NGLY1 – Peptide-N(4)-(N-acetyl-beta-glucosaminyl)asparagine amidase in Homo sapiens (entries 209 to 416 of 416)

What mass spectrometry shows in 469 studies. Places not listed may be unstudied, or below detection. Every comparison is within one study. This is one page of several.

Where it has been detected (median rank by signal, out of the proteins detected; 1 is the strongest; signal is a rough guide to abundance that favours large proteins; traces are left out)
MOLM-13 cells | rank 3500 of 5800 (3 studies, 2500 to 3700)
neural stem cells | rank 4200 of 8400 (2 studies, 3000 to 5500)
prefrontal cortex | rank 4300 of 8500 (1 study)
liver spheroids | rank 3600 of 5900 (1 study)
HUVEC | rank 4000 of 7500 (4 studies, 3100 to 4500)
right atrium | rank 3400 of 5200 (2 studies, 3300 to 3500)
lung tumor | rank 3800 of 6600 (3 studies, 3300 to 4100)
GAMG cells | rank 3800 of 6600 (1 study)
cultured cancer cells | rank 4300 of 8300 (1 study)
fibroblasts (Homo sapiens with human cytomegalovirus) | rank 3800 of 6600 (1 study)
Huh7 cells (Homo sapiens with Severe acute respiratory syndrome coronavirus 2) | rank 4100 of 7600 (1 study)
HEK293T cells (Homo sapiens with Severe acute respiratory syndrome coronavirus 2) | rank 3400 of 5200 (1 study)
articular chondrocytes | rank 4000 of 7200 (1 study)
UT-7 cells | rank 3600 of 5900 (1 study)
liver | rank 3400 of 5300 (3 studies, 3200 to 4000)
cancer cell lines | rank 4000 of 7300 (1 study)
trophectoderm-like cells | rank 4400 of 8600 (1 study)
HFFF-TERT fibroblasts (Homo sapiens with Vaccinia virus) | rank 3800 of 6500 (2 studies, 3400 to 4200)
OVCAR-8 cells | rank 3700 of 6000 (1 study)
A549-ACE2 cells (Homo sapiens with Severe acute respiratory syndrome coronavirus 2) | rank 3800 of 6300 (1 study)
iPSC-derived microglia | rank 3800 of 6500 (1 study)
ovarian clear cell carcinoma cells | rank 3700 of 6100 (1 study)
U2OS cells | rank 4100 of 7500 (8 studies, middle half 3100 to 5000)
glioma stem cells | rank 4000 of 7000 (1 study)
valve interstitial cells | rank 4200 of 7600 (1 study)
iPSC-derived midbrain progenitor cells | rank 3900 of 6700 (1 study)
DLD-1 cells | rank 4600 of 8900 (3 studies, 3400 to 5700)
HaCaT cells (Homo sapiens with Human alphaherpesvirus 1) | rank 3700 of 5800 (1 study)
melanoma | rank 4200 of 7400 (2 studies, 3800 to 4500)
JeKo-1 cells | rank 3600 of 5500 (1 study)
osteoblasts | rank 4100 of 7100 (1 study)
SIG-M5 cells | rank 3700 of 5800 (1 study)
pluripotent stem cells | rank 3700 of 5600 (1 study)
giant cell tumor of bone cells | rank 4100 of 7000 (1 study)
Calu-3 cells (Homo sapiens with Severe acute respiratory syndrome coronavirus 2) | rank 4200 of 7500 (2 studies, 4000 to 4500)
Caco-2 cells | rank 3500 of 5200 (1 study)
KM12C cells | rank 4000 of 6800 (1 study)
HaCaT cells | rank 3700 of 5800 (1 study)
lung | rank 4900 of 9800 (2 studies, 4300 to 5400)
colon goblet cells | rank 4100 of 6800 (1 study)
telencephalic organoids | rank 3800 of 5900 (1 study)
MCF10A cells | rank 4300 of 7500 (2 studies, 3600 to 5100)
A549 cells | rank 4400 of 8000 (10 studies, middle half 3300 to 5000)
pancreatic tumor | rank 4500 of 8200 (2 studies, 3700 to 5300)
iPSC-derived astrocytes (Homo sapiens with JC polyomavirus) | rank 4300 of 7600 (1 study)
pancreas | rank 3900 of 6200 (3 studies, 3000 to 4000)
prostate cancer cells | rank 4900 of 9600 (1 study)
aortic endothelial cells | rank 4600 of 8600 (1 study)
brain endothelial cells | rank 4600 of 8500 (1 study)
brain microvascular endothelial cells | rank 4100 of 6500 (2 studies, 3600 to 4500)
HEK293 cells | rank 4400 of 7700 (18 studies, middle half 3800 to 4700)
aortic smooth muscle cells | rank 3700 of 5300 (1 study)
colorectal tumor | rank 4600 of 8000 (2 studies, 4200 to 4900)
BJ-5ta cells | rank 4100 of 6400 (1 study)
SKM-1 cells | rank 3900 of 6000 (1 study)
synovial fibroblasts | rank 3900 of 6000 (1 study)
thoracic aorta | rank 4200 of 6800 (1 study)
tumor pericytes | rank 3800 of 5600 (1 study)
SW1990 cells | rank 4300 of 7000 (1 study)
metastatic pancreatic ductal adenocarcinoma tumor | rank 4300 of 7000 (1 study)
liver endothelial cells | rank 4700 of 8400 (1 study)
endothelial colony forming cells | rank 4700 of 8300 (1 study)
OCI-AML5 cells | rank 3900 of 5900 (1 study)
KM12SM cells | rank 4200 of 6700 (1 study)
MDA-MB-468 cells | rank 4700 of 8200 (2 studies, 3600 to 5800)
SW480 cells | rank 4600 of 7900 (5 studies, 4000 to 4800)
LX-2 cells | rank 4400 of 7300 (2 studies, 4400 to 4500)
HEK293 Flp-In cells | rank 4800 of 8400 (1 study)
LNCaP AI cells | rank 4300 of 6700 (1 study)
293T cells (Homo sapiens with Severe acute respiratory syndrome coronavirus 2) | rank 4500 of 7600 (1 study)
OECM-1 cells | rank 4300 of 6700 (1 study)
SW620 cells | rank 4300 of 6800 (3 studies, 3700 to 4400)
H441 cells | rank 4600 of 7700 (2 studies)
astrocytes (Homo sapiens with Severe acute respiratory syndrome coronavirus 2) | rank 3900 of 5600 (1 study)
293T cells | rank 4600 of 7600 (1 study)
LM2 cells | rank 4500 of 7400 (1 study)
hTERT RPE-1 cells | rank 4600 of 7800 (2 studies, 4000 to 5300)
A549-hACE2 cells | rank 4300 of 6700 (1 study)
A549-hACE2 cells (Homo sapiens with Severe acute respiratory syndrome coronavirus 2) | rank 4300 of 6700 (1 study)
skin tumor | rank 4300 of 6500 (1 study)
liver sinusoidal endothelial cells | rank 4400 of 6800 (1 study)
HT-29 cells | rank 4800 of 8300 (2 studies, 4400 to 5200)
glioblastoma cells | rank 4500 of 7200 (3 studies, 4000 to 6000)
iPSC-derived cardiac cells | rank 4400 of 6800 (1 study)
EGI-1 cells | rank 4000 of 5800 (1 study)
RCC4 cells | rank 4200 of 6300 (1 study)
kidney tubulointerstitium | rank 4400 of 6800 (1 study)
microglia | rank 4500 of 7200 (1 study)
esophagus | rank 4200 of 6000 (1 study)
MEL202 R625G-DEG cells | rank 4800 of 7900 (1 study)
iPSC-derived endothelial cells | rank 4400 of 6700 (1 study)
osteosarcoma cells | rank 4500 of 7100 (1 study)
HUVEC-CS cells | rank 4100 of 5900 (1 study)
MCF7 cells | rank 4800 of 8000 (5 studies, 4000 to 5800)
retinal pigment epithelium | rank 4600 of 7100 (1 study)
LPS141 cells | rank 4400 of 6600 (1 study)
AC16 cells | rank 4400 of 6500 (2 studies)
A375 cells | rank 5100 of 8600 (2 studies, 4100 to 6000)
cardiac endothelial cells | rank 5000 of 8400 (1 study)
MCF7 and T47D cells | rank 4700 of 7400 (1 study)
CD8+ CAR-T cells | rank 4400 of 6400 (1 study)
lung endothelial cells | rank 5100 of 8500 (1 study)
PANC-1 cells | rank 4900 of 7800 (1 study)
kidney endothelial cells | rank 5100 of 8500 (1 study)
SK-N-BE(2) cells | rank 4800 of 7600 (1 study)
LS1034 cells | rank 4900 of 7900 (1 study)
Ishikawa cells | rank 4600 of 6800 (1 study)
colon organoids | rank 4900 of 7400 (1 study)
fibroblasts (Homo sapiens with Human betaherpesvirus 5) | rank 4700 of 6900 (1 study)
AsPC-1 cells | rank 4700 of 6700 (1 study)
HMy2.C1R cells | rank 5000 of 7700 (1 study)
pancreatic neuroendocrine neoplasm | rank 4800 of 7000 (1 study)
bone marrow mesenchymal stem cells | rank 4800 of 7100 (1 study)
NCI-H660 cells | rank 5600 of 9500 (1 study)
OV81.2 cells | rank 4900 of 7200 (1 study)
T-REx-293 cells | rank 5500 of 8900 (1 study)
blood outgrowth endothelial cells | rank 5400 of 8300 (1 study)
gastric cancer cell lines | rank 5100 of 7500 (1 study)
SEM cells | rank 5300 of 8100 (1 study)
1BR3-hTERT cells | rank 5100 of 7400 (1 study)
HMC3 cells | rank 5500 of 8200 (1 study)
Merkel cell carcinoma xenograft tumor (Homo sapiens with Mus musculus) | rank 6300 of 11000 (1 study)
KCNR cells | rank 5800 of 8700 (1 study)
HCT116 cells | rank 6100 of 9000 (3 studies, 5200 to 6100)

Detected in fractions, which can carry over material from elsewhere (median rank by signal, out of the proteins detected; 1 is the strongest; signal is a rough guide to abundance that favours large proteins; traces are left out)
SU-DHL-5 cells, chromatin | rank 340 of 3400 (1 study)
brain white matter, myelin | rank 690 of 4600 (1 study)
TOM-1 cells, cell surface | rank 680 of 2300 (1 study)
K562 cells, NP-40-soluble fraction | rank 1400 of 5400 (1 study)
angular gyrus, sarkosyl-insoluble fraction | rank 2000 of 7500 (1 study)

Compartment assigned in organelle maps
cytosol | SGBS preadipocytes, iNeurons, A549 cells
cytosol, including cytoskeleton | HCC827 cells, U251 cells

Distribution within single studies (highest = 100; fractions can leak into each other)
haematopoietic and lymphoid cancer cell lines 100, pleura cancer cell lines 90, thyroid cancer cells 84, stomach cancer cell lines 70, down to autonomic ganglia cancer cell lines 28
SK-BR-3 cells 100, BT-549 cells 73, HCC1937 cells 62, HCC1954 cells 61, down to HCC1569 cells 47
HCC1419 cells 100, HCC1143 cells 79, BT-20 cells 71, HCC38 cells 65, down to MCF7 cells 48
induced pluripotent stem cells 100, RKO cells 94, HT-29 cells 55
ML-2 cells 100, HL-60 cells 94, SET-2 cells 79, MM1 cells 73, down to OCI-AML2 cells 20
COG-LL-394h cells 100, REH cells 96, BE-13 cells 93, P12-ICHIKAWA cells 89, down to SEM cells 33
HEK293T cells 100, U2OS cells 74, RPE1 cells 71, HCT116 cells 28
HLE cells 100, SNU-387 cells 100, HLF cells 96, Huh7 cells 89, down to PH5CH hepatocytes 9
K562 cells 100, SK-MEL-2 cells 55, BLM cells 47, NCI-H1975 cells 45, down to MCF7 cells 14
K562 cells 100, Jurkat cells 54, LNCaP cells 31, RKO cells 27, down to MCF7 cells 7
HLE cells 100, SNU-387 cells 99, HLF cells 96, Huh7 cells 89, down to PH5CM-LTb1 cells 3
MOLM-16 cells 100, NOMO-1 cells 63, K562 cells 39

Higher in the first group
human 22Rv1 prostate cancer cells vs human RWPE-1 benign prostate epithelial cells | 22Rv1 prostate cancer cells vs benign RWPE-1 cells, both in MEM | 1.7× (n=3)
human A1847 ovarian cancer cells | thalidomide-degrader-resistant vs parental | 1.9× (n=4)
human cerebral organoids derived from stem cells | day 43 vs day 0 of differentiation | 1.4× (n=4)
human cerebral organoids derived from stem cells | day 70 vs day 0 of differentiation | 1.5× (n=4)
human cerebral organoids derived from stem cells | day 120 vs day 0 of differentiation | 1.6× (n=4)
primary chronic lymphocytic leukemia B cells from peripheral blood of patients, cultured ex vivo | 96 h after BCR stimulation vs before stimulation | quantified only in 96 h (n=6)
human gingival fibroblasts cultured in vitro | HSV-1 infection 36 h vs 0 h | 1.5× (n=3)
human HEK cells with inducible His-tagged SPG7 | doxycycline-induced SPG7 E409Q vs uninduced (DMSO) | 1.5× (n=5)
human HT29 colorectal cancer cells | PHD2 and GSTP1 double knockout vs control | 1.6× (n=3)
H9 human embryonic stem cells differentiating into induced neurons by NGN2 induction | day 6 vs day 0 of neuronal differentiation | 1.4× (n=2)
H9 human embryonic stem cells differentiating into induced neurons by NGN2 induction | day 8 vs day 0 of neuronal differentiation | 1.5× (n=2)
H9 human embryonic stem cells differentiating into induced neurons by NGN2 induction | day 10 vs day 0 of neuronal differentiation | 1.6× (n=2)
H9 human embryonic stem cells differentiating into induced neurons by NGN2 induction | day 12 vs day 0 of neuronal differentiation | 1.7× (n=2)
human iPSC-derived cells carrying doxycycline-inducible NGN2, cultured feeder-free | day 14 of neuronal induction vs undifferentiated iPSCs | 1.6× (n=3)
human iPSC-derived cardiomyocytes | day 60 vs day 5 of maturation, wild type | 5.8× (n=3)
human KOLF2.1J iPSCs differentiated into neurons in culture | day 14 of neuronal differentiation vs undifferentiated iPSCs | 1.5× (n=5)
human KOLF2.1J iPSCs differentiated into neurons in culture | day 21 of neuronal differentiation vs undifferentiated iPSCs | 1.5× (n=5)
immortalized human KM155C25 skeletal muscle satellite cells | differentiation day 4 (96 h) vs proliferating myoblasts (day -1) | 1.3× (n=3)
human LNCaP prostate cancer cells vs human RWPE-1 benign prostate epithelial cells | LNCaP prostate cancer cells vs benign RWPE-1 cells, both in MEM | 1.7× (n=3)
conditioned medium of human LX-2 hepatic stellate cell line | TGF-β1 vs untreated | 2.7× (n=4)
human PC3 prostate cancer cells vs human RWPE-1 benign prostate epithelial cells | PC3 prostate cancer cells vs benign RWPE-1 cells, both in MEM | 1.8× (n=3)
human ReNcell neural stem cells differentiated into neurons | day 8 vs day 0 of neuronal induction, 2D culture | 1.5× (n=2)
human ReNcell neural stem cells differentiated into neurons | day 18 vs day 0 of neuronal induction, 2D culture | 1.6× (n=2)
human ReNcell neural stem cells differentiated into neurons | day 18 vs day 0 of neuronal induction, 3D culture | 1.4× (n=2)
human SH-SY5Y neuroblastoma cells | differentiation for 10 days vs undifferentiated, wild type | 1.6× (n=3)
tissue-engineered human veins | reconditioning with whole blood vs decellularized | 2× (n=15)

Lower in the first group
primary B cells isolated from human peripheral blood and cultured | EBV infection (2 days) vs uninfected | 1.6× (n=3)
primary B cells isolated from human peripheral blood and cultured | EBV infection (4 days) vs uninfected | 2.2× (n=3)
primary B cells isolated from human peripheral blood and cultured | EBV infection (7 days) vs uninfected | 2.2× (n=3)
primary B cells isolated from human peripheral blood and cultured | EBV infection (14 days) vs uninfected | 1.7× (n=3)
primary B cells isolated from human peripheral blood and cultured | EBV infection (28 days) vs uninfected | 1.7× (n=3)
chromatin fraction of human BLaER1 cells | 24 h after induction vs uninduced, both DMSO vehicle | 1.9× (n=3)
microdissected parenchymal regions of pancreas from pancreatic ductal adenocarcinoma patients | neoplastic parenchyma vs histologically healthy acinar parenchyma | 1.6× (n=9)
human HCT-116 colon cancer cells | CB039 (24 h) vs DMSO | 2.2× (n=4)
human HCT-116 colon cancer cells | CB093 (24 h) vs DMSO | 2.2× (n=4)
human HEK293T cells | MLN4924 vs DMSO in complete medium | 1.6× (n=4)
human HMC3 microglial cells | narciclasine (24 h) vs DMSO | 1.6× (n=3)
human imBMEP-A immortalized bone marrow erythroid progenitor cells | day 7 vs day 0 of differentiation | 2.1× (n=8)
day-12 induced neurons derived from human H9 embryonic stem cells | Torin vs untreated, in quintuple ER-phagy receptor knockout | 1.3× (n=3)
human Ff-I01 iPSCs differentiated into hepatocyte-like cells in 2D culture | day 4 of differentiation vs day 0 iPSCs | 1.6× (n=2)
human Ff-I01 iPSCs differentiated into hepatocyte-like cells in 2D culture | day 7 of differentiation vs day 0 iPSCs | 1.8× (n=3)
human Ff-I01 iPSCs differentiated into hepatocyte-like cells in 2D culture | day 9 of differentiation vs day 0 iPSCs | 1.7× (n=3)
human Ff-I01 iPSCs differentiated into hepatocyte-like cells in 2D culture | day 11 of differentiation vs day 0 iPSCs | 1.6× (n=3); this study has 2 more such comparisons
human K029A melanoma cells | chronic BRAF-inhibitor resistant vs parental, both DMSO-treated | 1.5× (n=3)
human MDA-MB-231BR breast cancer cells | Plasmax vs DMEM culture medium | quantified only in DMEM (n=3)
human PaTu-8988T pancreatic cancer cells | 5 uM brequinar (24 h) vs DMSO | 1.4× (n=3)
human PC-3 prostate cancer cells | long-term zinc treatment vs untreated | 2.2× (n=3)
human PSN1 pancreatic cancer cells | JNJ-64619178 plus indisulam (96 h) vs DMSO | 1.8× (n=8)
human RWPE-1 benign prostate epithelial cells | KSFM vs MEM culture medium in RWPE-1 cells | 1.9× (n=3)
human SH-SY5Y neuroblastoma cells | 3% FBS vs 10% FBS, both with retinoic acid for 6 days | quantified only in high RA d6 (n=3)
human umbilical vein endothelial cells (HUVEC) cultured under flow or static conditions | laminar shear stress vs static | 1.7× (n=4)

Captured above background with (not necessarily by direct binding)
co-immunoprecipitates from transfected human cells | IL-12alpha co-IP vs empty vector, both UV-irradiated | 9.2× (n=3)
streptavidin pull-downs of BN2-labeled proteins from human cells with doxycycline-inducible APEX2-ILK | APEX2-ILK induced vs not induced | 2.2× (n=3)
GFP-Trap pull-downs from human HEK-293 T-REx Flp-In cells | GFP-METTL9 pull-down vs GFP alone | quantified only in GFP-METTL9 (n=3)
anti-HA pull-downs from human HEK293T cells transiently transfected with plasmid | HA-ACKR3 pull-down vs empty plasmid mock pull-down | 17× (n=3)
anti-FLAG pull-downs from human HEK293T cells co-expressing PLD3 and FICD | PLD3-FLAG pull-down vs untagged PLD3 control | quantified only in PLD3-FLAG bait (n=3)
streptavidin pull-downs from human RCC4 clear cell renal carcinoma cells expressing TurboID fusions | HILPDA-TurboID pull-down vs NES-TurboID pull-down | quantified only in HILPDA bait (n=2)

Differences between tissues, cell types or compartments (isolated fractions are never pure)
Homo sapiens CD4+ T cells | nucleus vs cytosol, resting cells | 2.9× lower (n=3)
Homo sapiens CD4+ T cells | membrane/organelle fraction vs cytosol, resting cells | 2.5× lower (n=3)
Homo sapiens HEK293F cells | nuclear fraction vs cytoplasmic fraction | 4.7× lower (n=4)
Homo sapiens | HepG2 cells vs PH5CH hepatocytes | 5.7× higher (n=3)
Homo sapiens | HLE cells vs PH5CH hepatocytes | 9.7× higher (n=3)
Homo sapiens | HT-29 cells vs iPSCs | 1.8× lower (n=3)
Homo sapiens iPSC-derived cortical neurons | neurites vs somata, wild-type ZNF804A | 2.4× higher (n=5)
Homo sapiens | ductal organoids vs exocrine tissue | 3.6× lower (n=2)